SAUSA300_2138, Siderophore biosynthesis protein in Staphylococcus aureus

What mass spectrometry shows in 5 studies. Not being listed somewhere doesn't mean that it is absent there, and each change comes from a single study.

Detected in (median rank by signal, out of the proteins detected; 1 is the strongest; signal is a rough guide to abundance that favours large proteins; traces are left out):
cultured cells | no. 800 of 1900 (3 studies, 390 to 980)

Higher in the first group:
500 µM 2,2-dipyridyl (6 h) vs untreated, in Staphylococcus aureus USA300 LAC wild-type cells grown in TSB: 5.4x (n=3)
cefazolin (16 µg/mL) vs untreated, in Staphylococcus aureus USA300 JE2 cultures in BHI broth: 1.5x (n=3)
growth on bovine serum vs growth on BHI, in Staphylococcus aureus JE2 (MRSA) cultures grown on agar: 39x (n=5)
growth in milk vs growth on BHI, in Staphylococcus aureus JE2 (MRSA) cultures grown on agar: 3x (n=5)

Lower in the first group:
growth in milk vs growth on bovine serum, in Staphylococcus aureus JE2 (MRSA) cultures grown on agar: 12x (n=5)